== Proteins co-immunoprecipitated with ceramide synthase 2 from wild-type and CerS2-null mouse liver ==

Ceramide synthase 2 (CerS2) is an endoplasmic reticulum enzyme that attaches very-long-chain fatty acyl-CoAs to sphinganine to make dihydroceramide, the precursor of ceramides and other sphingolipids. Liver homogenates from wild-type mice and from mice lacking CerS2 were immunoprecipitated with an anti-CerS2 antibody, and the captured proteins were identified by label-free mass spectrometry. The knockout liver serves as a control for proteins that stick to the antibody or beads without CerS2, and results are pooled across immunoprecipitation conditions.

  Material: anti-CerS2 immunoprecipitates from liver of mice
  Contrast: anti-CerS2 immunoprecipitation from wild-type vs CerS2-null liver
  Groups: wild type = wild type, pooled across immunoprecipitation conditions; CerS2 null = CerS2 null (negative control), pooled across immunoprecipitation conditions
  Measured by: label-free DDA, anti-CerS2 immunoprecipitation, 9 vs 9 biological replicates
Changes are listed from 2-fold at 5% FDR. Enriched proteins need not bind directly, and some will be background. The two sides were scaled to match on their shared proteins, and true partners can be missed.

Of 269 proteins compared, 18 were enriched.

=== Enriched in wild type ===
Cers2: 31-fold, 6/6 agree, q=0.02; Glul: 12-fold, 6/6 agree, q=0.0006; Cyp2c29: 6.6-fold, 6/6 agree, q=0.02; Atp5pb: 5.2-fold, 6/8 agree, q=0.03; Aldh1a1: 5.2-fold, 8/8 agree, q=0.002; Ca3: 3.4-fold, 9/9 agree, q=0.0006; Gnmt: 3.2-fold, 8/8 agree, q=0.02; Haao: 3.1-fold, 9/9 agree, q=0.004; Aldh1l1: 2.9-fold, 8/9 agree, q=0.03; Atp5po: 2.9-fold, 7/8 agree, q=0.02; Ftcd: 2.9-fold, 8/8 agree, q=0.004; Acsl1: 2.9-fold, 3/3 agree, q=0.05; Selenbp1/Selenbp2: 2.4-fold, 9/9 agree, q=0.002; Prdx6: 2.3-fold, 9/9 agree, q=0.007; Cyp2e1: 2.2-fold, 8/8 agree, q=0.03; Dpys: 2.1-fold, 8/8 agree, q=0.01.
Hacl1: 2.1-fold, 8/9 agree, q=0.02; Ephx2: 2-fold, 8/9 agree, q=0.03.

CerS2 itself leads the list, confirming that the bait was captured mainly from wild-type liver. Most of the other enriched proteins are abundant hepatic metabolic enzymes such as glutamine synthetase, carbonic anhydrase 3, glycine N-methyltransferase and several cytochromes P450, together with long-chain acyl-CoA synthetase 1, which makes the acyl-CoAs that ceramide synthases use. CerS2-null mice have altered liver physiology, so some differences may reflect changed amounts in the starting homogenate, not binding to CerS2.